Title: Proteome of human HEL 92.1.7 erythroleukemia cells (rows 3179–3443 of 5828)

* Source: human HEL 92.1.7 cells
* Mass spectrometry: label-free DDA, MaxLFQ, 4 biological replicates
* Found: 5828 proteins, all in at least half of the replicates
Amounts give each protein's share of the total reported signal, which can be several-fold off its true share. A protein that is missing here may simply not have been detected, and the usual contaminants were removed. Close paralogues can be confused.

3179. GFI1B – Zinc finger protein Gfi-1b [26 ppm]
3180. LRRC57 – Leucine-rich repeat-containing protein 57 [26 ppm]
3181. LAT – Linker for activation of T-cells family member 1 [26 ppm]
3182. PDZD8 – PDZ domain-containing protein 8 [26 ppm]
3183. HEBP1 – Heme-binding protein 1 [26 ppm]
3184. SHOC2 – Leucine-rich repeat protein SHOC-2 [26 ppm]
3185. UBE2T – Ubiquitin-conjugating enzyme E2 T [26 ppm]
3186. VPS36 – Vacuolar protein-sorting-associated protein 36 [26 ppm]
3187. GUSB – Beta-glucuronidase [26 ppm]
3188. EXOC8 – Exocyst complex component 8 [26 ppm]
3189. CD9 – CD9 antigen [26 ppm]
3190. NECAP2 – Adaptin ear-binding coat-associated protein 2 [26 ppm]
3191. VPS51 – Vacuolar protein sorting-associated protein 51 homolog [26 ppm]
3192. MEIS1 – Homeobox protein Meis1 [26 ppm]
3193. CNOT11 – CCR4-NOT transcription complex subunit 11 [26 ppm]
3194. RPTOR – Regulatory-associated protein of mTOR [26 ppm]
3195. PRKD2 – Serine/threonine-protein kinase D2 [26 ppm]
3196. CASP8 – Caspase-8 [26 ppm]
3197. CDKAL1 – Threonylcarbamoyladenosine tRNA methylthiotransferase [25 ppm]
3198. CREBBP – CREB-binding protein [25 ppm]
3199. LRRC8D – Volume-regulated anion channel subunit LRRC8D [25 ppm]
3200. SMAP1 – Stromal membrane-associated protein 1 [25 ppm]
3201. CXorf38 – Uncharacterized protein CXorf38 [25 ppm]
3202. PLOD3 – Multifunctional procollagen lysine hydroxylase and glycosyltransferase LH3 [25 ppm]
3203. BCAP29 – B-cell receptor-associated protein 29 [25 ppm]
3204. HERC4 – Probable E3 ubiquitin-protein ligase HERC4 [25 ppm]
3205. TRA2A – Transformer-2 protein homolog alpha [25 ppm]
3206. ITCH – E3 ubiquitin-protein ligase Itchy homolog [25 ppm]
3207. CD151 – CD151 antigen [25 ppm]
3208. FLYWCH2 – FLYWCH family member 2 [25 ppm]
3209. PLGRKT – Plasminogen receptor (KT) [25 ppm]
3210. OTULIN – Ubiquitin thioesterase otulin [25 ppm]
3211. SQSTM1 – Sequestosome-1 [25 ppm]
3212. DNAJC19 – Mitochondrial import inner membrane translocase subunit TIM14 [25 ppm]
3213. CEP57 – Centrosomal protein of 57 kDa [25 ppm]
3214. PRTFDC1 – Phosphoribosyltransferase domain-containing protein 1 [25 ppm]
3215. ALDH4A1 – Delta-1-pyrroline-5-carboxylate dehydrogenase, mitochondrial [25 ppm]
3216. EP400 – E1A-binding protein p400 [25 ppm]
3217. TCF4 – Transcription factor 4 [25 ppm]
3218. WDR4 – tRNA (guanine-N(7)-)-methyltransferase non-catalytic subunit WDR4 [25 ppm]
3219. ATP6V0A1 – V-type proton ATPase 116 kDa subunit a 1 [25 ppm]
3220. RBBP5 – Retinoblastoma-binding protein 5 [25 ppm]
3221. FXR2 – RNA-binding protein FXR2 [25 ppm]
3222. DDHD2 – Triacylglycerol hydrolase DDHD2 [25 ppm]
3223. UBE2Q1 – Ubiquitin-conjugating enzyme E2 Q1 [25 ppm]
3224. LIN7C – Protein lin-7 homolog C [25 ppm]
3225. RAB13 – Ras-related protein Rab-13 [25 ppm]
3226. CHMP7 – Charged multivesicular body protein 7 [25 ppm]
3227. RAD51AP1 – RAD51-associated protein 1 [25 ppm]
3228. CELF1 – CUGBP Elav-like family member 1 [25 ppm]
3229. KIF20A – Kinesin-like protein KIF20A [25 ppm]
3230. METTL1 – tRNA (guanine-N(7)-)-methyltransferase [25 ppm]
3231. MYH14 – Myosin-14 [25 ppm]
3232. FAM91A1 – Protein FAM91A1 [25 ppm]
3233. ARHGAP18 – Rho GTPase-activating protein 18 [25 ppm]
3234. XPC – DNA repair protein complementing XP-C cells [25 ppm]
3235. MRPL4 – Large ribosomal subunit protein uL4m [25 ppm]
3236. KNL1 – Outer kinetochore KNL1 complex subunit KNL1 [25 ppm]
3237. EIF2D – Eukaryotic translation initiation factor 2D [25 ppm]
3238. GBP4 – Guanylate-binding protein 4 [25 ppm]
3239. DNMBP – Dynamin-binding protein [25 ppm]
3240. NMNAT3 – Nicotinamide/nicotinic acid mononucleotide adenylyltransferase 3 [25 ppm]
3241. NDUFA12 – NADH dehydrogenase [ubiquinone] 1 alpha subcomplex subunit 12 [25 ppm]
3242. NHLRC2 – NHL repeat-containing protein 2 [25 ppm]
3243. RABGAP1L – Rab GTPase-activating protein 1-like [25 ppm]
3244. ACSS2 – Acetyl-coenzyme A synthetase, cytoplasmic [25 ppm]
3245. RALB – Ras-related protein Ral-B [25 ppm]
3246. IPO8 – Importin-8 [25 ppm]
3247. RANBP6 – Ran-binding protein 6 [25 ppm]
3248. MTF2 – Metal-response element-binding transcription factor 2 [25 ppm]
3249. DDX31 – ATP-dependent DNA helicase DDX31 [25 ppm]
3250. AGMAT – Guanidino acid hydrolase, mitochondrial [25 ppm]
3251. HDGFL3 – Hepatoma-derived growth factor-related protein 3 [25 ppm]
3252. MRPL16 – Large ribosomal subunit protein uL16m [25 ppm]
3253. WBP2 – WW domain-binding protein 2 [25 ppm]
3254. NRBP1 – Nuclear receptor-binding protein [25 ppm]
3255. RABL6 – Rab-like protein 6 [25 ppm]
3256. SYPL1 – Synaptophysin-like protein 1 [25 ppm]
3257. PDCD2L – Programmed cell death protein 2-like [25 ppm]
3258. GFI1 – Zinc finger protein Gfi-1 [25 ppm]
3259. SLC25A20 – Mitochondrial carnitine/acylcarnitine carrier protein [25 ppm]
3260. BABAM1 – BRISC and BRCA1-A complex member 1 [25 ppm]
3261. POLR3A – DNA-directed RNA polymerase III subunit RPC1 [25 ppm]
3262. USP11 – Ubiquitin carboxyl-terminal hydrolase 11 [25 ppm]
3263. AP3S1 – AP-3 complex subunit sigma-1 [25 ppm]
3264. SFXN2 – Sideroflexin-2 [25 ppm]
3265. RBM7 – RNA-binding protein 7 [24 ppm]
3266. CFAP20 – Cilia- and flagella-associated protein 20 [24 ppm]
3267. BABAM2 – BRISC and BRCA1-A complex member 2 [24 ppm]
3268. SLC39A7 – Zinc transporter SLC39A7 [24 ppm]
3269. GMPR2 – GMP reductase 2 [24 ppm]
3270. PIP5K1A – Phosphatidylinositol 4-phosphate 5-kinase type-1 alpha [24 ppm]
3271. PRPF39 – Pre-mRNA-processing factor 39 [24 ppm]
3272. URI1 – Unconventional prefoldin RPB5 interactor 1 [24 ppm]
3273. UBAC1 – Ubiquitin-associated domain-containing protein 1 [24 ppm]
3274. ABRAXAS2 – BRISC complex subunit Abraxas 2 [24 ppm]
3275. HTATIP2 – Protein HTATIP2 [24 ppm]
3276. NDUFB4 – NADH dehydrogenase [ubiquinone] 1 beta subcomplex subunit 4 [24 ppm]
3277. FMR1 – Fragile X messenger ribonucleoprotein 1 [24 ppm]
3278. SYNE2 – Nesprin-2 [24 ppm]
3279. DTX3L – E3 ubiquitin-protein ligase DTX3L [24 ppm]
3280. WDR76 – WD repeat-containing protein 76 [24 ppm]
3281. ZMAT2 – Zinc finger matrin-type protein 2 [24 ppm]
3282. INTS4 – Integrator complex subunit 4 [24 ppm]
3283. COX20 – Cytochrome c oxidase assembly protein COX20, mitochondrial [24 ppm]
3284. SCARB1 – Scavenger receptor class B member 1 [24 ppm]
3285. TRMT5 – tRNA (guanine(37)-N(1))-methyltransferase [24 ppm]
3286. MGST3 – Glutathione S-transferase 3, mitochondrial [24 ppm]
3287. MRRF – Ribosome-recycling factor, mitochondrial [24 ppm]
3288. HAGH – Hydroxyacylglutathione hydrolase, mitochondrial [24 ppm]
3289. FNBP1L – Formin-binding protein 1-like [24 ppm]
3290. NUDCD3 – NudC domain-containing protein 3 [24 ppm]
3291. MAZ – Myc-associated zinc finger protein [24 ppm]
3292. UBLCP1 – Ubiquitin-like domain-containing CTD phosphatase 1 [24 ppm]
3293. MAP7D1 – MAP7 domain-containing protein 1 [24 ppm]
3294. CREG1 – Protein CREG1 [24 ppm]
3295. APPL1 – DCC-interacting protein 13-alpha [24 ppm]
3296. EHMT1 – Histone-lysine N-methyltransferase EHMT1 [24 ppm]
3297. SUMF2 – Inactive C-alpha-formylglycine-generating enzyme 2 [24 ppm]
3298. PPIL2 – RING-type E3 ubiquitin-protein ligase PPIL2 [24 ppm]
3299. SLC4A2 – Anion exchange protein 2 [24 ppm]
3300. KIF13B – Kinesin-like protein KIF13B [24 ppm]
3301. DLG1 – Disks large homolog 1 [24 ppm]
3302. PDE5A – cGMP-specific 3',5'-cyclic phosphodiesterase [24 ppm]
3303. FOXJ3 – Forkhead box protein J3 [24 ppm]
3304. SMARCAD1 – SWI/SNF-related matrix-associated actin-dependent regulator of chromatin subfamily A containing DEAD/H box 1 [24 ppm]
3305. VAV3 – Guanine nucleotide exchange factor VAV3 [24 ppm]
3306. RRAGC – Ras-related GTP-binding protein C [24 ppm]
3307. NVL – Nuclear valosin-containing protein-like [24 ppm]
3308. MSH3 – DNA mismatch repair protein Msh3 [24 ppm]
3309. SUN2 – SUN domain-containing protein 2 [24 ppm]
3310. MRPS15 – Small ribosomal subunit protein uS15m [24 ppm]
3311. MRPS6 – Small ribosomal subunit protein bS6m [24 ppm]
3312. WDR70 – WD repeat-containing protein 70 [24 ppm]
3313. MAN2A1 – Alpha-mannosidase 2 [24 ppm]
3314. MRPS10 – Small ribosomal subunit protein uS10m [24 ppm]
3315. PUM2 – Pumilio homolog 2 [24 ppm]
3316. NSMCE2 – E3 SUMO-protein ligase NSE2 [24 ppm]
3317. PSMF1 – Proteasome inhibitor PI31 subunit [24 ppm]
3318. SUGP1 – SURP and G-patch domain-containing protein 1 [24 ppm]
3319. SCPEP1 – Retinoid-inducible serine carboxypeptidase [24 ppm]
3320. DNAJC17 – DnaJ homolog subfamily C member 17 [23 ppm]
3321. COMMD9 – COMM domain-containing protein 9 [23 ppm]
3322. RAB9A – Ras-related protein Rab-9A [23 ppm]
3323. BCL2L1 – Bcl-2-like protein 1 [23 ppm]
3324. REEP4 – Receptor expression-enhancing protein 4 [23 ppm]
3325. UBXN4 – UBX domain-containing protein 4 [23 ppm]
3326. EXOC1 – Exocyst complex component 1 [23 ppm]
3327. AIF1 – Allograft inflammatory factor 1 [23 ppm]
3328. HIP1R – Huntingtin-interacting protein 1-related protein [23 ppm]
3329. IRAK4 – Interleukin-1 receptor-associated kinase 4 [23 ppm]
3330. NSD3 – Histone-lysine N-methyltransferase NSD3 [23 ppm]
3331. IKBKB – Inhibitor of nuclear factor kappa-B kinase subunit beta [23 ppm]
3332. SHMT1 – Serine hydroxymethyltransferase, cytosolic [23 ppm]
3333. C2orf88 – Small membrane A-kinase anchor protein [23 ppm]
3334. TAL1 – T-cell acute lymphocytic leukemia protein 1 [23 ppm]
3335. ANKRD28 – Serine/threonine-protein phosphatase 6 regulatory ankyrin repeat subunit A [23 ppm]
3336. MT-CO3 – Cytochrome c oxidase subunit 3 [23 ppm]
3337. MTCL2 – Microtubule cross-linking factor 2 [23 ppm]
3338. NOP10 – H/ACA ribonucleoprotein complex subunit 3 [23 ppm]
3339. ICAM2 – Intercellular adhesion molecule 2 [23 ppm]
3340. FNTB – Protein farnesyltransferase subunit beta [23 ppm]
3341. MTMR12 – Myotubularin-related protein 12 [23 ppm]
3342. SMAD2 – Mothers against decapentaplegic homolog 2 [23 ppm]
3343. SLC43A3 – Equilibrative nucleobase transporter 1 [23 ppm]
3344. CRYM – Ketimine reductase mu-crystallin [23 ppm]
3345. FAM3C – Protein FAM3C [23 ppm]
3346. UBL4A – Ubiquitin-like protein 4A [23 ppm]
3347. ARL6IP5 – PRA1 family protein 3 [23 ppm]
3348. MECR – Enoyl-[acyl-carrier-protein] reductase, mitochondrial [23 ppm]
3349. BACC1 – BPTF-associated chromatin complex component 1 [23 ppm]
3350. UBE2G1 – Ubiquitin-conjugating enzyme E2 G1 [23 ppm]
3351. TRAF2 – TNF receptor-associated factor 2 [23 ppm]
3352. SPAST – Spastin [23 ppm]
3353. SAP30 – Histone deacetylase complex subunit SAP30 [23 ppm]
3354. COQ9 – Ubiquinone biosynthesis protein COQ9, mitochondrial [23 ppm]
3355. TAB1 – TGF-beta-activated kinase 1 and MAP3K7-binding protein 1 [23 ppm]
3356. COA4 – Cytochrome c oxidase assembly factor 4 homolog, mitochondrial [23 ppm]
3357. KLHL6 – Kelch-like protein 6 [23 ppm]
3358. NOM1 – Nucleolar MIF4G domain-containing protein 1 [23 ppm]
3359. COG2 – Conserved oligomeric Golgi complex subunit 2 [23 ppm]
3360. PDPR – Pyruvate dehydrogenase phosphatase regulatory subunit, mitochondrial [23 ppm]
3361. ACAP1 – Arf-GAP with coiled-coil, ANK repeat and PH domain-containing protein 1 [23 ppm]
3362. TMX2 – Thioredoxin-related transmembrane protein 2 [23 ppm]
3363. COPS7A – COP9 signalosome complex subunit 7a [23 ppm]
3364. TTC9C – Tetratricopeptide repeat protein 9C [23 ppm]
3365. CFAP298 – Cilia- and flagella-associated protein 298 [23 ppm]
3366. USP25 – Ubiquitin carboxyl-terminal hydrolase 25 [23 ppm]
3367. PNKD – Probable thioesterase PNKD [23 ppm]
3368. RTF2 – Replication termination factor 2 [23 ppm]
3369. SPECC1 – Cytospin-B [23 ppm]
3370. LNPK – Endoplasmic reticulum junction formation protein lunapark [23 ppm]
3371. STX5 – Syntaxin-5 [23 ppm]
3372. PARP14 – Protein mono-ADP-ribosyltransferase PARP14 [23 ppm]
3373. ARF6 – ADP-ribosylation factor 6 [23 ppm]
3374. KHDC4 – KH homology domain-containing protein 4 [23 ppm]
3375. NAGK – N-acetyl-D-glucosamine kinase [23 ppm]
3376. MRPL27 – Large ribosomal subunit protein bL27m [23 ppm]
3377. TUBB2B – Tubulin beta-2B chain [23 ppm]
3378. SPG21 – Maspardin [23 ppm]
3379. POMP – Proteasome maturation protein [23 ppm]
3380. DST – Dystonin [23 ppm]
3381. GFUS – GDP-L-fucose synthase [23 ppm]
3382. SDSL – Serine dehydratase-like [23 ppm]
3383. RIOX1 – Ribosomal oxygenase 1 [23 ppm]
3384. STEAP3 – Metalloreductase STEAP3 [23 ppm]
3385. LEMD2 – LEM domain-containing protein 2 [23 ppm]
3386. FN3KRP – Ketosamine-3-kinase [22 ppm]
3387. MRPS18B – Small ribosomal subunit protein mS40 [22 ppm]
3388. DSN1 – Kinetochore-associated protein DSN1 homolog [22 ppm]
3389. UBE2Z – Ubiquitin-conjugating enzyme E2 Z [22 ppm]
3390. NHEJ1 – Non-homologous end-joining factor 1 [22 ppm]
3391. CBX4 – E3 SUMO-protein ligase CBX4 [22 ppm]
3392. NTMT1 – N-terminal Xaa-Pro-Lys N-methyltransferase 1 [22 ppm]
3393. MCU – Calcium uniporter protein, mitochondrial [22 ppm]
3394. TRMT61A – tRNA (adenine(58)-N(1))-methyltransferase catalytic subunit TRMT61A [22 ppm]
3395. SCAF1 – Splicing factor, arginine/serine-rich 19 [22 ppm]
3396. RSRC2 – Arginine/serine-rich coiled-coil protein 2 [22 ppm]
3397. RPF1 – Ribosome production factor 1 [22 ppm]
3398. ZCCHC3 – Zinc finger CCHC domain-containing protein 3 [22 ppm]
3399. MRPL2 – Large ribosomal subunit protein uL2m [22 ppm]
3400. GNAI3 – Guanine nucleotide-binding protein G(i) subunit alpha-3 [22 ppm]
3401. ANKMY2 – Ankyrin repeat and MYND domain-containing protein 2 [22 ppm]
3402. HERC1 – Probable E3 ubiquitin-protein ligase HERC1 [22 ppm]
3403. IFIT5 – Interferon-induced protein with tetratricopeptide repeats 5 [22 ppm]
3404. YRDC – Threonylcarbamoyl-AMP synthase [22 ppm]
3405. TNKS1BP1 – 182 kDa tankyrase-1-binding protein [22 ppm]
3406. BNIP1 – Vesicle transport protein SEC20 [22 ppm]
3407. PTTG1IP – Pituitary tumor-transforming gene 1 protein-interacting protein [22 ppm]
3408. MED12 – Mediator of RNA polymerase II transcription subunit 12 [22 ppm]
3409. GINS4 – DNA replication complex GINS protein SLD5 [22 ppm]
3410. SPAG5 – Sperm-associated antigen 5 [22 ppm]
3411. ENDOD1 – Endonuclease domain-containing 1 protein [22 ppm]
3412. RDH14 – Retinol dehydrogenase 14 [22 ppm]
3413. STAT5B – Signal transducer and activator of transcription 5B [22 ppm]
3414. MED23 – Mediator of RNA polymerase II transcription subunit 23 [22 ppm]
3415. CRIP1 – Cysteine-rich protein 1 [22 ppm]
3416. MRPL18 – Large ribosomal subunit protein uL18m [22 ppm]
3417. ANKRD44 – Serine/threonine-protein phosphatase 6 regulatory ankyrin repeat subunit B [22 ppm]
3418. ERO1A – ERO1-like protein alpha [22 ppm]
3419. GOLT1B – Vesicle transport protein GOT1B [22 ppm]
3420. DDX59 – Probable ATP-dependent RNA helicase DDX59 [22 ppm]
3421. NSMAF – Protein FAN [22 ppm]
3422. ECE1 – Endothelin-converting enzyme 1 [22 ppm]
3423. NSD2 – Histone-lysine N-methyltransferase NSD2 [22 ppm]
3424. TAF6 – Transcription initiation factor TFIID subunit 6 [22 ppm]
3425. CCDC93 – Coiled-coil domain-containing protein 93 [22 ppm]
3426. MRPL3 – Large ribosomal subunit protein uL3m [22 ppm]
3427. IGBP1 – Immunoglobulin-binding protein 1 [22 ppm]
3428. USP3 – Ubiquitin carboxyl-terminal hydrolase 3 [22 ppm]
3429. SLAIN2 – SLAIN motif-containing protein 2 [22 ppm]
3430. CNN3 – Calponin-3 [22 ppm]
3431. CHMP5 – Charged multivesicular body protein 5 [22 ppm]
3432. FAM210A – Protein FAM210A [22 ppm]
3433. TP53 – Cellular tumor antigen p53 [22 ppm]
3434. LYPLAL1 – Lysophospholipase-like protein 1 [22 ppm]
3435. TFCP2 – Alpha-globin transcription factor CP2 [22 ppm]
3436. POLR3E – DNA-directed RNA polymerase III subunit RPC5 [22 ppm]
3437. IFI35 – Interferon-induced 35 kDa protein [22 ppm]
3438. CDCA2 – Cell division cycle-associated protein 2 [22 ppm]
3439. MINPP1 – Multiple inositol polyphosphate phosphatase 1 [22 ppm]
3440. RELN – Reelin [22 ppm]
3441. BUB1B – Mitotic checkpoint serine/threonine-protein kinase BUB1 beta [22 ppm]
3442. AACS – Acetoacetyl-CoA synthetase [22 ppm]
3443. DCTN4 – Dynactin subunit 4 [22 ppm]